**Sphingomyelin phosphodiesterase 2 (Smpd2) in Mus musculus**

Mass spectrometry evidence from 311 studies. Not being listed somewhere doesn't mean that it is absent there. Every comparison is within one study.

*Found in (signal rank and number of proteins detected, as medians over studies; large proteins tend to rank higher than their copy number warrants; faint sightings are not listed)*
- femur	rank 420 of 6200 (1 study)
- pelvis	rank 520 of 6100 (1 study)
- forearm bone	rank 720 of 6400 (1 study)
- cortical astrocytes	rank 1400 of 6500 (1 study)
- small intestine	rank 1400 of 6000 (2 studies, 1300 to 1500)
- lung adenocarcinoma cells	rank 1400 of 5500 (1 study)
- gonadal adipose tissue	rank 1600 of 6400 (1 study)
- visceral adipose tissue	rank 1600 of 6300 (2 studies, 930 to 2300)
- ovary	rank 1700 of 6900 (2 studies, 1600 to 1800)
- spinal cord stem cell cultures	rank 1400 of 4900 (1 study)
- cerebral microvessels	rank 1000 of 2300 (1 study)
- small intestine epithelium	rank 1500 of 4900 (1 study)
- jejunum	rank 1900 of 7600 (2 studies, 1200 to 2600)
- spinal cord neural stem cells	rank 1600 of 5400 (1 study)
- hepatoma cells	rank 2100 of 8600 (1 study)
- pancreas	rank 1900 of 7000 (3 studies, 1700 to 2400)
- liver-recruited macrophages	rank 1600 of 4600 (1 study)
- cardiomyocytes	rank 1700 of 5800 (2 studies, 1400 to 2100)
- subcutaneous adipose tissue	rank 1800 of 6200 (2 studies, 1500 to 2200)
- GT1-7 cells	rank 1500 of 3700 (1 study)
- pancreatic islets	rank 2100 of 7200 (4 studies, 2000 to 3400)
- stomach	rank 2200 of 7700 (3 studies, 1800 to 2500)
- epididymal white adipose tissue	rank 2000 of 6200 (3 studies, 1600 to 3000)
- kidney	rank 1800 of 5200 (21 studies, middle half 1400 to 2100)
- alveolar type 2 cells	rank 1500 of 3700 (1 study)
- large intestine	rank 2200 of 7300 (1 study)
- colon epithelium (Mus musculus with Citrobacter rodentium)	rank 2000 of 6300 (1 study)
- heart left ventricle	rank 1900 of 5100 (2 studies)
- ML-1 cells	rank 2200 of 7100 (1 study)
- NSC-34 cells	rank 2100 of 6300 (1 study)
- colon epithelial cells	rank 2200 of 6800 (3 studies, 2000 to 2700)
- neural retina	rank 2200 of 6200 (2 studies, 1900 to 2400)
- colon	rank 2400 of 7500 (5 studies, 1700 to 4200)
- brain endothelial cells	rank 1900 of 4900 (4 studies, 1800 to 2200)
- gastric epithelial cells	rank 1900 of 4400 (1 study)
- intestine	rank 2200 of 6000 (4 studies, 1800 to 3600)
- lymph node fibroblastic reticular cells	rank 1500 of 2800 (1 study)
- ileum	rank 2200 of 6100 (1 study)
- KP-1 cells	rank 1800 of 3600 (1 study)
- hepatocytes	rank 2500 of 7100 (2 studies, 1700 to 3400)
- heart	rank 2100 of 4700 (18 studies, middle half 1700 to 2300)
- liver sinusoidal endothelial cells	rank 2500 of 6500 (1 study)
- forebrain	rank 2700 of 7600 (1 study)
- bEnd.3 cells	rank 2300 of 5300 (2 studies, 2000 to 2600)
- Y1 cells	rank 1800 of 3400 (1 study)
- thoracic aorta	rank 2800 of 7900 (1 study)
- neural stem cells	rank 2500 of 6500 (2 studies, 1800 to 3300)
- cortical thymic epithelial cells	rank 1700 of 2900 (1 study)
- glomerulus	rank 2100 of 4200 (1 study)
- gonadal white adipocytes	rank 2800 of 7600 (1 study)
- lung	rank 2700 of 6600 (11 studies, middle half 2100 to 2900)
- left ventricle	rank 2300 of 4900 (4 studies, 2100 to 2900)
- intestinal organoids	rank 2400 of 5300 (2 studies, 1800 to 3000)
- B16-F10 cells	rank 2800 of 7400 (1 study)
- skeletal muscle	rank 2500 of 5600 (4 studies, 1200 to 4000)
- testis	rank 3000 of 8400 (3 studies, 2200 to 3300)
- right ventricle	rank 2400 of 4900 (3 studies, 2100 to 2900)
- diaphragm	rank 2600 of 6100 (1 study)
- alveolar macrophages	rank 2100 of 4000 (1 study)
- left atrium	rank 2500 of 5300 (2 studies, 1900 to 3000)
- KPK cells	rank 2000 of 3700 (1 study)
- mini-oocytes	rank 2600 of 6000 (1 study)
- cardiac outflow tract	rank 2700 of 6200 (1 study)
- quadriceps muscle	rank 2300 of 4700 (2 studies, 2100 to 2600)
- kidney glomerulus	rank 3200 of 8800 (1 study)
- embryo head	rank 3000 of 7400 (1 study)
- lens	rank 1900 of 3100 (2 studies, 1700 to 2100)
- retina	rank 2400 of 4800 (7 studies, 990 to 5000)
- thymus	rank 3100 of 7800 (3 studies, 2300 to 3500)
- right atrium	rank 2600 of 5500 (2 studies, 2100 to 3100)
- subcutaneous white adipose tissue	rank 2800 of 6100 (3 studies, 1500 to 4200)
- astrocytes	rank 2900 of 6800 (2 studies, 2600 to 3300)
- liver endothelial cells	rank 2300 of 4100 (1 study)
- distal colon	rank 2800 of 6000 (1 study)
- soleus muscle	rank 2500 of 4900 (4 studies, 2100 to 2900)
- heart infarct border zone	rank 2000 of 2900 (1 study)
- Hepa 1-6 cells	rank 3200 of 7800 (1 study)
- adipose tissue	rank 3000 of 6500 (1 study)
- cultured microglia	rank 3100 of 7000 (1 study)
- hippocampal neurons	rank 3200 of 7300 (2 studies, 2300 to 4100)
- gastrocnemius muscle	rank 2500 of 4300 (2 studies, 2100 to 2800)
- C2C12 cells	rank 2900 of 6100 (2 studies, 2400 to 3500)
- spermatogonia	rank 3200 of 7300 (1 study)
- mesangial cells	rank 2200 of 3500 (1 study)
- proximal colon	rank 2900 of 5900 (1 study)
- mIMCD-3 cells	rank 2700 of 4700 (1 study)
- γδT17 cells	rank 3100 of 6100 (1 study)
- calvaria	rank 2700 of 4600 (1 study)
- sperm	rank 2700 of 4700 (2 studies, 1800 to 3600)
- lung tumor	rank 2900 of 5500 (1 study)
- MEF cells	rank 2800 of 5100 (1 study)
- inhibitory forebrain neurons	rank 2400 of 3800 (1 study)
- liver	rank 3000 of 5700 (48 studies, middle half 2500 to 3400)
- glomerular endothelial cells	rank 2500 of 4000 (1 study)
- colon (Mus musculus with Citrobacter rodentium)	rank 2800 of 4700 (1 study)
- intestinal epithelial cells	rank 3400 of 7300 (1 study)
- glomeruli	rank 4000 of 9700 (1 study)
- small cell lung cancer cells	rank 3100 of 5700 (1 study)
- cortical cultures (Mus musculus with Human alphaherpesvirus 1)	rank 2600 of 4100 (1 study)
- cortico-hippocampal neurons	rank 2600 of 4000 (1 study)
- tenocytes	rank 3200 of 6200 (1 study)
- embryonic fibroblasts	rank 3400 of 6800 (13 studies, middle half 3000 to 4100)
- N9 microglia	rank 3300 of 6300 (1 study)
- MIN6 cells	rank 3800 of 8300 (1 study)
- dorsal root ganglion	rank 3700 of 7900 (3 studies, 2800 to 5300)
- fibroblasts	rank 3300 of 6400 (2 studies, 3200 to 3500)
- naive CD4+ T cells	rank 2700 of 4200 (2 studies, 2500 to 3000)
- pericytes	rank 3000 of 5000 (1 study)
- cancer-associated fibroblasts	rank 3200 of 5500 (1 study)
- lung fibroblasts	rank 3600 of 7100 (1 study)
- brown adipose tissue	rank 3300 of 6100 (3 studies, 2000 to 3600)
- podocytes	rank 3200 of 5500 (2 studies, 2400 to 3900)
- kidney tubules	rank 3300 of 6100 (2 studies, 2500 to 4200)
- cerebellum	rank 3500 of 6500 (4 studies, 2400 to 4600)
- NIH-3T3 cells	rank 3600 of 6800 (3 studies, 3300 to 4600)
- spinal cord macrophages	rank 4000 of 8400 (1 study)
- bone marrow inflammatory monocytes	rank 3600 of 6700 (1 study)
- cortical cultures	rank 2900 of 4200 (1 study)
- pancreatic epithelial cells	rank 3300 of 5400 (1 study)
- embryonic stem cells	rank 3600 of 6400 (9 studies, middle half 2900 to 3800)
- anterior presomitic mesoderm	rank 3900 of 7500 (1 study)
- retinal progenitor cells	rank 3100 of 4700 (1 study)
- BV-2 cells	rank 4100 of 8100 (1 study)
- striatum	rank 4300 of 8800 (1 study)
- Paneth cells	rank 3100 of 4600 (1 study)
- thalamus	rank 4400 of 8800 (1 study)
- gastruloids	rank 3500 of 5500 (1 study)
- B16 cells	rank 3600 of 5600 (1 study)
- peritoneal macrophages	rank 4000 of 6800 (1 study)
- microglia	rank 4000 of 7000 (5 studies, 1700 to 4800)
- posterior presomitic mesoderm	rank 4200 of 7400 (1 study)
- spleen B cells	rank 3700 of 5900 (2 studies, 3500 to 3900)
- brain	rank 4000 of 6800 (16 studies, middle half 3400 to 4500)
- embryo	rank 3700 of 5700 (1 study)
- primary myoblasts	rank 3800 of 6000 (1 study)
- cortical neurons	rank 3900 of 6200 (4 studies, 3600 to 5700)
- sciatic nerve	rank 4200 of 7000 (3 studies, 1900 to 4800)
- somites	rank 4300 of 7500 (1 study)
- IMG microglial cells	rank 4400 of 7700 (2 studies, 3900 to 4900)
- paw skin	rank 4200 of 6900 (2 studies, 4000 to 4400)
- blood progenitor cells	rank 4600 of 8300 (1 study)
- hippocampus	rank 4400 of 7300 (5 studies, 3600 to 4900)
- cerebral cortex	rank 4300 of 7000 (3 studies, 3900 to 4500)
- spleen	rank 4700 of 8200 (4 studies, 3300 to 5400)
- hypothalamus	rank 4300 of 6700 (2 studies, 4100 to 4500)
- CD4+ T cells	rank 4400 of 7200 (2 studies, 3900 to 5000)
- splenic red pulp macrophages	rank 4200 of 6400 (1 study)
- T cells	rank 4300 of 6800 (2 studies, 4200 to 4500)
- bone marrow	rank 4700 of 7600 (2 studies, 3700 to 5700)
- CD8+ T cells	rank 4700 of 7700 (5 studies, 4400 to 5300)
- blood myeloid cells	rank 4200 of 6000 (1 study)
- hematopoietic progenitor cells	rank 4400 of 6600 (1 study)
- bone marrow-derived macrophages	rank 4400 of 6500 (3 studies, 3800 to 4800)
- pancreatic cancer cells	rank 4700 of 7100 (1 study)
- spermatocytes	rank 4800 of 7000 (1 study)
- primary neurons	rank 6000 of 9200 (1 study)

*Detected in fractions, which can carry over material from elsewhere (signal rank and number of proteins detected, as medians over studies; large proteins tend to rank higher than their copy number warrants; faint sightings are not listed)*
- retina, membranes	rank 360 of 4200 (1 study)
- kidney, integral membranes	rank 320 of 1700 (1 study)
- intestine, integral membranes	rank 380 of 1900 (1 study)
- brain microvessels, microvascular fragments	rank 1100 of 9100 (1 study)
- kidney, extracted fraction	rank 540 of 2300 (1 study)
- lung, extracellular vesicles	rank 630 of 2600 (1 study)
- small intestinal epithelial cells, membranes	rank 1100 of 6400 (1 study)
- GT1-7 cells, light organelle pellet	rank 960 of 3500 (1 study)
- hepatic stellate cells, membranes	rank 1100 of 3900 (1 study)
- bone marrow, membranes	rank 2100 of 8500 (1 study)

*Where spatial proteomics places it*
- endoplasmic reticulum (UniProt gives cell membrane)	cortical neurons, primary neurons
- endoplasmic reticulum and golgi apparatus (UniProt gives cell membrane)	E14TG2a cells

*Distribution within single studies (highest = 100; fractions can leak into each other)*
- kidney 100, liver 60, brain 34
- kidney 100, thymus 48, lung 42, spleen 19
- kidney 100, liver 53, brain 37
- heart 100, kidney 40, liver 39, skeletal muscle 29, down to spleen 6
- fractions of neural stem cells: nucleus 100, whole 95, cytosol 26
- fractions of 4T1 cells: blebbisomes 100, 2800 g pellet 85, large extracellular vesicles 46, motile vesicles 23, down to small extracellular vesicles 6

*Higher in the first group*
- Ant2 knockout vs wild type — CD8 T cells from spleen of mice — quantified only in Ant2 knockout (n=5)
- CYLD-deficient vs wild-type, day 3 of reprogramming — mouse embryonic fibroblasts and early iPSC colonies during reprogramming with Yamanaka factors — 1.9-fold (n=3)
- CYLD-deficient vs wild-type, day 4 of reprogramming — mouse embryonic fibroblasts and early iPSC colonies during reprogramming with Yamanaka factors — 1.7-fold (n=3)
- 120 h vs 0 h — mouse embryonic stem cell-derived gastruloids — 1.5-fold (n=3)
- cardiac-specific Cox10 knockout vs wild type — heart of young mice — 1.4-fold (n=5)
- differentiated enterocyte-like state (Wnt inhibition with IWP-2) vs crypt-like state (Wnt stimulation with CHIR99021) — mini-gut organoids grown from mouse Lgr5+ intestinal stem cells in Matrigel — 1.5-fold (n=3)
- differentiated (Wnt inhibition, IWP-2) vs crypt-like (Wnt stimulation, CHIR99021) — mini-gut organoids grown in Matrigel from mouse Lgr5+ intestinal stem cells — 1.5-fold (n=3)
- hepatocyte-specific Atg7 knockout vs control — cytoplasmic fraction of livers from 3-month-old C57BL/6 mice — 2.4-fold
- hepatocyte Atg7 knockout with p62 S351A vs control — cytoplasmic fraction of livers from 3-month-old C57BL/6 mice — 3.4-fold
- hepatocyte Atg7 knockout with p62 T352A vs control — cytoplasmic fraction of livers from 3-month-old C57BL/6 mice — 2.4-fold
- day 21 vs day 7 of osteogenic differentiation — matrix vesicles isolated from extracellular matrix of MC3T3-E1 mouse osteoblast cultures — 1.8-fold (n=3)
- zygotene vs leptotene spermatocytes — sorted male germ cells from mouse testis — 2-fold (n=3)
- high-fat diet vs control diet — subcutaneous white adipose tissue of adult male C57BL/6 mice — 1.9-fold (n=6)

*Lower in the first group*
- activated vs naive — primary B cells from mouse lymph nodes — 3.2-fold (n=3)
- anti-CD40 + IL-4 (40 h) vs naive — B cells purified from lymph nodes of adult C57BL/6 mice — 2.8-fold (n=3)
- anti-IgM + anti-CD40 (40 h) vs naive — B cells purified from lymph nodes of adult C57BL/6 mice — 1.8-fold (n=3)
- anti-IgM + anti-CD40 + IL-4 (40 h) vs naive — B cells purified from lymph nodes of adult C57BL/6 mice — 2.7-fold (n=3)
- anti-IgM + IL-4 (40 h) vs naive — B cells purified from lymph nodes of adult C57BL/6 mice — 3.1-fold (n=3)
- Emc3 knockout vs floxed control — brown adipose tissue of mice — 1.6-fold (n=3)
- CD3/CD28 stimulation for 48 h vs not stimulated, Foxk1 knockout — CD8+ T cells from wild-type mice — 1.8-fold (n=4)
- 48 h of epiblast-like cell induction vs untreated — mouse embryonic stem cells (E14TG2a) differentiated towards epiblast-like cells — 1.8-fold (n=4)
- 72 h of epiblast-like cell induction vs untreated — mouse embryonic stem cells (E14TG2a) differentiated towards epiblast-like cells — 2.4-fold (n=4)
- heterozygous Chchd10 mutant knock-in vs wild type — heart tissue of mice — 1.5-fold (n=4)
- 6-AN/Cys@ZIF-8 (24 h) vs untreated — mouse Hepa1-6 hepatoma cells — 1.9-fold (n=4)
- LPS (24 h) vs untreated, in wild type cells — immortalized adult-derived mouse microglial (IMG) cells — 1.6-fold (n=3)
- LPS (24 h) vs untreated, in Kdm5b knockout cells — immortalized adult-derived mouse microglial (IMG) cells — 1.6-fold (n=3)
- unilateral ureteral obstruction vs sham operation — kidney of adult mice — 4.5-fold (n=5)
- 24 h 2D culture of primary hepatocytes vs whole liver — primary hepatocytes isolated from liver of adult male C57BL/6NTac mice and 2D-cultured vs liver of adult male C57BL/6NTac mice — quantified only in Liver (n=8)
- IFN-γ and LPS (24 h) vs untreated — mouse RAW264.7 macrophage cell line — 4.4-fold (n=3, technical repeats)
- Pkp2 conditional knockout vs control — right ventricle of mice — 1.5-fold (n=5)
- 14-week-old vs 4-week-old females — sciatic nerve of C57BL/6J mice — 1.6-fold (n=3)

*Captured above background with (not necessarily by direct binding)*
- LNPK BioID pull-down vs luciferase BioID control — BioID streptavidin pull-downs from cultured mouse cortical neurons — 2.7-fold (n=3)

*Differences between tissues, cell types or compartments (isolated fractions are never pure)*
- MoVes vs large EVs — extracellular vesicles from mouse 4T1 breast cancer cells — 2.2-fold lower (n=3)
- brain capillary fraction vs whole brain lysate — Mus musculus — 3.5-fold higher (n=4)
- isolated brain endothelial cells vs full brain tissue — Mus musculus — 4-fold higher (n=4)
- kidney vs brain — Mus musculus — 2.9-fold higher (n=2)
- kidney vs brain — Mus musculus — 2.7-fold higher (n=2)
- liver vs brain — Mus musculus — 1.7-fold higher (n=2)
- liver vs brain — Mus musculus — 1.4-fold higher (n=2)
- lung vs kidney — Mus musculus — 2.7-fold lower (n=3)
- nucleus vs cytosol — mouse neural stem cells — 3.7-fold higher (n=4)
- thymus vs spleen — Mus musculus — 2.2-fold higher (n=3)